# Mus musculus Pkhd1 Fibrocystin

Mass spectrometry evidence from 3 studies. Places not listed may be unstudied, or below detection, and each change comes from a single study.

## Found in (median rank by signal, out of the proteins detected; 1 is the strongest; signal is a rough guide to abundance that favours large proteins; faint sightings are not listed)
- podocytes; rank 1600 of 7400 (1 study)
- calvaria; rank 1400 of 4600 (1 study)
- stomach; rank 5100 of 7700 (1 study)